Caecal contents of conventional mice killed immediately after 15 min restraint stress versus unstressed mice

Adult male conventionally raised C57BL/6J mice were restrained for 15 minutes in a ventilated tube and killed straight away. Their caecal contents were compared with those of unstressed mice. The controls were moved into fresh cages and transported the same way, so the comparison isolates the restraint itself. Acute restraint activates the hypothalamic-pituitary-adrenal stress axis and the sympathetic nervous system, both of which can alter gut motility and secretion.

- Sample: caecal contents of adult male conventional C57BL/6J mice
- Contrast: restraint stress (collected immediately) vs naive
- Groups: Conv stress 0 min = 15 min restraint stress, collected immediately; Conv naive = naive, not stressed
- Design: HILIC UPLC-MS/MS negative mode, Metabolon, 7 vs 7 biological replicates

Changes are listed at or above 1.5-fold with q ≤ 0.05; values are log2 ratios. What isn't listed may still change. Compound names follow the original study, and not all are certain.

Of 102 compounds tested, 1 was higher and 8 lower in “Conv stress 0 min” than in “Conv naive”.

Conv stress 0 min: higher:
myo-Inositol: +1.0, 7/7 agree, q=0.02.

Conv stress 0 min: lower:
Maltotetraose: -1.6, 7/7 agree, q=0.02; Quinic acid: -1.3, 7/7 agree, q=0.02; Arabinose: -1.0, 7/7 agree, q=0.02; Maltotriose: -0.9, 7/7 agree, q=0.02; Glucose: -0.9, 7/7 agree, q=0.02; 2,6-Dihydroxybenzoic acid: -0.9, 7/7 agree, q=0.02; Salicylic acid: -0.8, 7/7 agree, q=0.02; Glutaric acid: -0.7, 7/7 agree, q=0.02.

Most of the decreases fall on dietary carbohydrates, namely maltotriose, maltotetraose, glucose and arabinose, and on plant-derived compounds such as quinic, salicylic and 2,6-dihydroxybenzoic acid. myo-Inositol is the one compound reported to rise. Caecal contents mix undigested food, microbial products and host secretions, so these shifts may reflect altered intake or transit as well as microbial metabolism.